# Rem1 (GTP-binding protein) in Rattus norvegicus

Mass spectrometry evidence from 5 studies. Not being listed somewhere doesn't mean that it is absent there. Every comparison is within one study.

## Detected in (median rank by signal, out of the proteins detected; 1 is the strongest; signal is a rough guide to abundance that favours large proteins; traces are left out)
glomerulus; no. 3300 of 6200 (1 study)
heart; no. 3500 of 5700 (2 studies, 2900 to 4000)

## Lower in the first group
3D spheroid culture vs 2D monolayer culture [primary cells from DMBA-induced mammary tumours of female Wistar rats, expanded in culture]: quantified only in 2D monolayer (n=5)

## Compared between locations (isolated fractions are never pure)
tubules vs glomeruli, after ex vivo perifusion [Rattus norvegicus]: 5.1-fold lower (n=3)

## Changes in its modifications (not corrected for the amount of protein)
S18 phosphorylation (Q4KLY1): cyclosporine A (3 weeks) vs saline vehicle [kidney of Wistar rats]: 1.4-fold lower (n=4)